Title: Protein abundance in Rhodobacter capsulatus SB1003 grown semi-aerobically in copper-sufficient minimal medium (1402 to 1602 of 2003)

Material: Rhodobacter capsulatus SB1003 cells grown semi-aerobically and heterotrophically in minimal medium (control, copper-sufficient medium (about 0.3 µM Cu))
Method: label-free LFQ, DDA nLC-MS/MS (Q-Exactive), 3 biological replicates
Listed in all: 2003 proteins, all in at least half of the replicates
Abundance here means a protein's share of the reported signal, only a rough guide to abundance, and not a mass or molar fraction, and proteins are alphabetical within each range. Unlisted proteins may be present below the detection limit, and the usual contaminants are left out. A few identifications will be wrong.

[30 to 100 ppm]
gene	protein_id	protein_name
aglG	D5AU79	D5AU79_RHOCB Alpha-glucoside ABC transporter, permease protein
amiC	D5AU51	D5AU51_RHOCB N-acetylmuramoyl-L-alanine amidase AmiC
arcB2	D5ASU6	D5ASU6_RHOCB Ornithine cyclodeaminase-2
aroH	D5AM63	D5AM63_RHOCB Hydroxyphenylpyruvate synthase
bioM	D5ARH0	Biotin transport ATP-binding protein BioM
bztB	Q52664	Glutamate/glutamine/aspartate/asparagine transport system permease protein BztB
cbiX	D5ASY7	D5ASY7_RHOCB Cobalamin biosynthesis protein CbiX
coaX	D5ATJ5	D5ATJ5_RHOCB Type III pantothenate kinase
cobJ	D5AV06	D5AV06_RHOCB Precorrin-3B C17-methyltransferase
cobM	O68100	Precorrin-4 C(11)-methyltransferase
cobN	D5AV09	D5AV09_RHOCB Cobaltochelatase, CobN subunit
cobO	D5AV12	D5AV12_RHOCB Cob(I)yrinic acid a,c-diamide adenosyltransferase
cobQ	D5AV13	Cobyric acid synthase
creA	D5AMQ7	D5AMQ7_RHOCB Creatinase
crtB	P17056	Phytoene synthase
csaA	D5ARN4	D5ARN4_RHOCB Chaperone CsaA
cydB	D5AQL9	D5AQL9_RHOCB Cytochrome d ubiquinol oxidase, subunit II
dacB	D5AN67	D5AN67_RHOCB Penicillin-binding protein 4
deoB	D5AMS2	D5AMS2_RHOCB Phosphopentomutase
dnaE1	D5API6	D5API6_RHOCB DNA-directed DNA polymerase
dppB	D5AQ25	D5AQ25_RHOCB Dipeptide ABC transporter, permease protein DppB
engB	D5AM38	D5AM38_RHOCB Probable GTP-binding protein EngB
flgL	D5AKD2	D5AKD2_RHOCB Flagellar hook-associated protein FlgL
gabT2	D5ASV6	D5ASV6_RHOCB 4-aminobutyrate aminotransferase-2
gcdH	D5AKE7	D5AKE7_RHOCB Glutaryl-CoA dehydrogenase
glnB2	D5ASM0	D5ASM0_RHOCB Nitrogen regulatory protein P-II-2
gph3	D5AUD2	D5AUD2_RHOCB Phosphoglycolate phosphatase
gyaR2	D5ARN3	D5ARN3_RHOCB Glyoxylate reductase-2
hemD	D5ASZ2	D5ASZ2_RHOCB Uroporphyrinogen-III synthase
hflX	D5AUA8	D5AUA8_RHOCB GTPase HflX
hisI	D5ATX5	D5ATX5_RHOCB Phosphoribosyl-AMP cyclohydrolase
hrpB	D5AR51	D5AR51_RHOCB ATP-dependent RNA helicase HrpB
hslV	D5AKF8	D5AKF8_RHOCB ATP-dependent protease subunit HslV
hypB	D5APH0	D5APH0_RHOCB Hydrogenase nickel incorporation protein HypB
hypE	D5APH4	D5APH4_RHOCB Hydrogenase expression/formation protein HypE
livF3	D5ASR5	D5ASR5_RHOCB Branched-chain amino acid ABC transporter, ATP-binding protein LivF-3
mcpA2	D5AU64	D5AU64_RHOCB Methyl-accepting chemotaxis protein McpA-2
mcpI	D5AMV7	D5AMV7_RHOCB Methyl-accepting chemotaxis protein McpI
mcpX	D5ANQ5	D5ANQ5_RHOCB Methyl-accepting chemotaxis protein McpX
mnmE	D5AKI7	D5AKI7_RHOCB tRNA modification GTPase MnmE
msrB1	D5ARW1	D5ARW1_RHOCB Peptide-methionine (R)-S-oxide reductase-1
nagA	D5ASS7	D5ASS7_RHOCB N-acetylglucosamine-6-phosphate deacetylase
nagZ	D5AQ34	D5AQ34_RHOCB Beta-N-acetylhexosaminidase
nosF	D5AVJ4	D5AVJ4_RHOCB Copper ABC transporter, ATP-binding protein NosF
npdA	D5AR47	D5AR47_RHOCB NAD-dependent protein deacylase
nrdJ2	D5ATA0	D5ATA0_RHOCB Ribonucleoside-diphosphate reductase NrdJ-2 (Adenosylcobalamin-dependen)
ntrY	D5AUA5	D5AUA5_RHOCB Histidine kinase
nudF	D5APW4	D5APW4_RHOCB ADP-ribose pyrophosphatase
nuoL	D5ATJ1	D5ATJ1_RHOCB NADH-quinone oxidoreductase, L subunit
pcm1	D5ALU5	D5ALU5_RHOCB Protein-L-isoaspartate O-methyltransferase
polS	D5AUY1	D5AUY1_RHOCB Sorbitol dehydrogenase
potA3	D5AL09	D5AL09_RHOCB Polyamine-transporting ATPase
ptsO	D5AP55	D5AP55_RHOCB Phosphocarrier protein NPr
pufQ	D5AP83	Protein pufQ
quiP	D5AUA9	D5AUA9_RHOCB Acyl-homoserine-lactone acylase
RCAP_rcc00054	D5AKH7	D5AKH7_RHOCB Inositol monophosphatase family protein
RCAP_rcc00076	D5AKJ9	D5AKJ9_RHOCB Peptidase, M23B subfamily
RCAP_rcc00130	D5AKQ3	D5AKQ3_RHOCB UPF0313 protein RCAP_rcc00130
RCAP_rcc00131	D5AKQ4	D5AKQ4_RHOCB tRNA/rRNA cytosine-C5-methylase
RCAP_rcc00171	D5AL80	DUF2793 domain-containing protein
RCAP_rcc00175	D5AL84	D5AL84_RHOCB Conserved domain protein
RCAP_rcc00192	D5ALA1	D5ALA1_RHOCB ErfK/YbiS/YcfS/YnhG family protein
RCAP_rcc00196	D5ALA5	Methyltransferase type 11 domain-containing protein
RCAP_rcc00214	D5ALC3	YlxR domain-containing protein
RCAP_rcc00353	D5AM48	D5AM48_RHOCB Membrane protein, putative
RCAP_rcc00390	D5AM85	D5AM85_RHOCB Peptidase, S49 family
RCAP_rcc00398	D5AM93	Uncharacterized protein
RCAP_rcc00403	D5AM98	D5AM98_RHOCB UPF0301 protein RCAP_rcc00403
RCAP_rcc00533	D5AN09	DUF1800 domain-containing protein
RCAP_rcc00534	D5AN10	DUF1501 domain-containing protein
RCAP_rcc00552	D5ANG3	GYF domain-containing protein
RCAP_rcc00593	D5ANK4	DUF1285 domain-containing protein
RCAP_rcc00620	D5ANN1	D5ANN1_RHOCB Response regulator receiver modulated diguanylate cyclase/phosphodiesterase
RCAP_rcc00653	D5ANR4	D5ANR4_RHOCB ABC-1 domain protein
RCAP_rcc00654	D5ANR5	Dinitrogenase iron-molybdenum cofactor biosynthesis domain-containing protein
RCAP_rcc00729	D5APC2	DUF1737 domain-containing protein
RCAP_rcc00734	D5APC7	D5APC7_RHOCB Lipoprotein, putative
RCAP_rcc00798	D5APJ1	D5APJ1_RHOCB D-isomer specific 2-hydroxyacid dehydrogenase family protein
RCAP_rcc00812	D5APK5	AI-2E family transporter
RCAP_rcc00900	D5AQ78	DUF1003 domain-containing protein
RCAP_rcc00955	D5AQR4	D5AQR4_RHOCB SMC protein, N-terminal domain protein
RCAP_rcc01075	D5AR29	D5AR29_RHOCB Methyl-accepting chemotaxis protein
RCAP_rcc01076	D5AR30	D5AR30_RHOCB Conserved domain protein
RCAP_rcc01176	D5ARR3	D5ARR3_RHOCB GDSL-like lipase/acylhydrolase family protein
RCAP_rcc01270	D5ASD4	D5ASD4_RHOCB Transcriptional regulator, XRE family
RCAP_rcc01272	D5ASD6	Uncharacterized protein
RCAP_rcc01356	D5ASL1	D5ASL1_RHOCB CheW-like domain protein
RCAP_rcc01359	D5ASL4	FecR protein domain-containing protein
RCAP_rcc01364	D5AT03	D5AT03_RHOCB Histidine kinase
RCAP_rcc01470	D5ATA8	D5ATA8_RHOCB L-aminoadipate-semialdehyde dehydrogenase
RCAP_rcc01504	D5ATG0	D5ATG0_RHOCB Aminotransferase, DegT/DnrJ/EryC1/StrS family
RCAP_rcc01548	D5ATK4	D5ATK4_RHOCB Shikimate kinase domain protein
RCAP_rcc01564	D5ATM0	D5ATM0_RHOCB Isobutyryl-CoA dehydrogenase
RCAP_rcc01581	D5ATN7	Phosphoadenosine phosphosulfate reductase
RCAP_rcc01587	D5ATP3	SGNH/GDSL hydrolase family protein
RCAP_rcc01660	D5ATW6	D5ATW6_RHOCB Signal transduction histidine kinase
RCAP_rcc01698	D5AU04	Host specificity protein
RCAP_rcc01784	P29962	Uncharacterized protein RCAP_rcc01784
RCAP_rcc01791	D5AU97	D5AU97_RHOCB Cyclase/dehydrase family protein
RCAP_rcc01818	D5AUC4	DUF502 domain-containing protein
RCAP_rcc01827	D5AUD3	D5AUD3_RHOCB AhpC/TSA family protein
RCAP_rcc01863	D5AUG9	HlyC/CorC family transporter
RCAP_rcc01880	D5AUI6	Class I SAM-dependent methyltransferase
RCAP_rcc01896	D5AUK2	D5AUK2_RHOCB Transcriptional regulator, GntR family
RCAP_rcc01901	D5AUK7	D5AUK7_RHOCB Polyphosphate kinase 2 domain protein
RCAP_rcc01941	D5AUP6	D5AUP6_RHOCB FAD dependent oxidoreductase
RCAP_rcc01948	D5AUQ3	D5AUQ3_RHOCB Lipopolysaccharide biosynthesis family protein
RCAP_rcc02076	D5AV37	D5AV37_RHOCB Diguanylate cyclase/phosphodiesterase
RCAP_rcc02139	D5AV87	D5AV87_RHOCB Methyl-accepting chemotaxis protein
RCAP_rcc02148	D5AV96	D5AV96_RHOCB Lipid A biosynthesis acyltransferase
RCAP_rcc02155	D5AVA3	Phosphatidylglycerol lysyltransferase C-terminal domain-containing protein
RCAP_rcc02187	D5AKS7	D5AKS7_RHOCB Amidohydrolase family protein
RCAP_rcc02372	D5ALP1	D5ALP1_RHOCB Monosacharide ABC transporter, ATP-binding protein
RCAP_rcc02438	D5ALV7	D5ALV7_RHOCB AMP-dependent synthetase and ligase family protein
RCAP_rcc02458	D5AMB2	D5AMB2_RHOCB ArsC family protein
RCAP_rcc02591	D5AN31	D5AN31_RHOCB Surface presentation of antigens protein family
RCAP_rcc02603	D5AN43	Methyltransferase domain-containing protein
RCAP_rcc02610	D5AN50	Uncharacterized protein
RCAP_rcc02612	D5AN52	D5AN52_RHOCB 5-hydroxyisourate hydrolase
RCAP_rcc02635	D5AN75	Periplasmic heavy metal sensor
RCAP_rcc02638	D5AN78	D5AN78_RHOCB Calcium-binding EF-hand domain protein
RCAP_rcc02704	D5ANE4	D5ANE4_RHOCB NLP/P60 family protein
RCAP_rcc02716	D5ANU1	ATP-binding protein
RCAP_rcc02797	D5AP21	D5AP21_RHOCB Peptidase, T1B subfamily, proteasome
RCAP_rcc02799	D5AP23	DUF403 domain-containing protein
RCAP_rcc02802	D5AP26	D5AP26_RHOCB Membrane dipeptidase
RCAP_rcc02882	D5APP2	D5APP2_RHOCB Antibiotic biosynthesis monooxygenase family protein
RCAP_rcc02884	D5APP4	D5APP4_RHOCB Carbohydrate kinase, FGGY family
RCAP_rcc02937	D5APU5	DUF4411 family protein
RCAP_rcc03099	D5AQN4	Uncharacterized protein
RCAP_rcc03158	D5AR77	D5AR77_RHOCB N-formylglutamate amidohydrolase family protein
RCAP_rcc03162	D5AR81	D5AR81_RHOCB Mandelate racemase/muconate lactonizing enzyme family protein
RCAP_rcc03209	D5ARC8	D5ARC8_RHOCB Protein containing DUF484
RCAP_rcc03240	D5ARF9	D5ARF9_RHOCB ATPase, AAA family
RCAP_rcc03256	D5ARV8	D5ARV8_RHOCB Cytochrome P450 family protein
RCAP_rcc03340	D5AS42	D5AS42_RHOCB Conserved domain protein
RCAP_rcc03394	D5ASM7	Uncharacterized protein
RCAP_rcc03417	D5ASQ0	YbjN domain-containing protein
RCAP_rcc03485	D5ASW8	Magnesium transporter MgtE intracellular domain-containing protein
RCAP_rcc03526	D5ATD9	FlgN protein
RCAP_rcp00006	D5AVC9	D5AVC9_RHOCB Transcriptional regulator, GntR family
RCAP_rcp00147	D5AVR5	D5AVR5_RHOCB Polyols ABC transporter, periplasmic polyols-binding protein
RCAP_rcp00152	D5AVS0	D5AVS0_RHOCB Sugar isomerase domain protein
rimJ	D5AQM9	D5AQM9_RHOCB Ribosomal-protein-alanine N-acetyltransferase
rsmB2	D5AU54	D5AU54_RHOCB Ribosomal RNA small subunit methyltransferase B-2
smc	D5ASQ1	D5ASQ1_RHOCB Chromosome partition protein Smc
srfB	D5ANP9	D5ANP9_RHOCB Virulence protein SrfB
surE	D5ALU4	D5ALU4_RHOCB 5-nucleotidase SurE
xseB	D5ASU3	D5ASU3_RHOCB Exodeoxyribonuclease 7 small subunit
znuA	D5ARM0	D5ARM0_RHOCB Zinc ABC transporter, periplasmic zinc-binding protein ZnuA

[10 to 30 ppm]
gene	accession	protein_name
alsT	D5AL65	D5AL65_RHOCB Sodium/amino acid symporter
betB	D5AQ75	D5AQ75_RHOCB NAD/NADP-dependent betaine aldehyde dehydrogenase
capD	D5ARE2	D5ARE2_RHOCB Polysaccharide biosynthesis protein CapD
ccl2	Q00501	Cytochrome c-type biogenesis protein Ccl2
cheW1	D5ASK9	D5ASK9_RHOCB Chemotaxis protein CheW-1
dnaQ	D5AKJ3	D5AKJ3_RHOCB DNA polymerase III, epsilon subunit
est	D5AMT7	D5AMT7_RHOCB Esterase
frlC	D5AVD1	D5AVD1_RHOCB Protein FrlC
hsdS1	D5AQR3	D5AQR3_RHOCB Type I restriction-modification system RcaSBIP, S subunit
metH1	D5AS55	D5AS55_RHOCB Methionine synthase, A subunit-1
mmsB	D5ATL8	D5ATL8_RHOCB 3-hydroxyisobutyrate dehydrogenase
moaD2	D5AQH4	D5AQH4_RHOCB Molybdopterin synthase sulfur carrier subunit
motA	D5ASW9	D5ASW9_RHOCB Chemotaxis protein MotA
oppB1	D5AP98	D5AP98_RHOCB Oligopeptide ABC transporter, permease protein OppB-1
oppC1	D5AP97	D5AP97_RHOCB Oligopeptide ABC transporter, permease protein OppC-1
potA2	D5AT28	D5AT28_RHOCB Polyamine ABC transporter, ATP binding protein PotA-2
radC	D5ALD1	D5ALD1_RHOCB DNA repair protein RadC
RCAP_rcc00199	D5ALA8	D5ALA8_RHOCB Hydrolase, carbon-nitrogen family
RCAP_rcc00386	D5AM81	D5AM81_RHOCB Ribosomal RNA small subunit methyltransferase E
RCAP_rcc00406	D5AMA1	D5AMA1_RHOCB Metallo-beta-lactamase family protein
RCAP_rcc00429	D5AMQ5	(S)-ureidoglycine aminohydrolase cupin domain-containing protein
RCAP_rcc00596	D5ANK7	DUF4159 domain-containing protein
RCAP_rcc00597	D5ANK8	Glutamine amidotransferase domain-containing protein
RCAP_rcc01179	D5ARR6	D5ARR6_RHOCB Transglycosylase, Slt family
RCAP_rcc01249	D5ASB5	D5ASB5_RHOCB TatD-related deoxyribonuclease family protein
RCAP_rcc01404	D5AT43	D5AT43_RHOCB ABC transporter, ATP-binding protein
RCAP_rcc01684	D5ATZ0	D5ATZ0_RHOCB Phage portal protein, HK97 family
RCAP_rcc01735	D5AU41	D5AU41_RHOCB NnrS family protein
RCAP_rcc01849	D5AUF5	PAS domain-containing protein
RCAP_rcc02020	D5AUX5	D5AUX5_RHOCB Hydrolase, HAD superfamily
RCAP_rcc02025	D5AUY0	D5AUY0_RHOCB Polyols ABC transporter, ATP-binding protein
RCAP_rcc02142	O68025	Putative HTH-type transcriptional regulator rrf2-like
RCAP_rcc02258	D5AKZ8	D5AKZ8_RHOCB Transferase hexapeptide repeat domain protein
RCAP_rcc02265	D5AL05	D5AL05_RHOCB Oxidoreductase, short-chain dehydrogenase/reductase family
RCAP_rcc02418	D5ALT7	D5ALT7_RHOCB Oxidoreductase, short-chain dehydrogenase/reductase family
RCAP_rcc02594	D5AN34	D5AN34_RHOCB Response regulator receiver protein
RCAP_rcc02626	D5AN66	Cysteine-rich small domain-containing protein
RCAP_rcc02631	D5AN71	D5AN71_RHOCB Membrane protein, putative
RCAP_rcc02660	D5ANA0	D5ANA0_RHOCB Monosacharide ABC transporter, permease protein
RCAP_rcc02694	D5AND4	D5AND4_RHOCB Permease YjgP/YjgQ family protein
RCAP_rcc02722	D5ANU7	Uncharacterized protein
RCAP_rcc02772	D5ANZ6	Co-chaperone DjlA N-terminal domain-containing protein
RCAP_rcc02832	D5AP56	D5AP56_RHOCB PTS system, IIA component
RCAP_rcc02963	D5APX1	Glycosyltransferase
RCAP_rcc02987	D5AQC5	D5AQC5_RHOCB OmpA/MotB domain protein
RCAP_rcc03411	D5ASP4	D5ASP4_RHOCB Putative methyltransferase
RCAP_rcc03437	D5ASS0	D5ASS0_RHOCB OmpA/MotB domain protein
RCAP_rcp00082	D5AVK3	D5AVK3_RHOCB Thioredoxin family protein
trpF	D5ARL5	D5ARL5_RHOCB N-(5-phosphoribosyl)anthranilate isomerase
tsaD	D5ASZ1	D5ASZ1_RHOCB tRNA N6-adenosine threonylcarbamoyltransferase
yqgF	Q52673	Putative pre-16S rRNA nuclease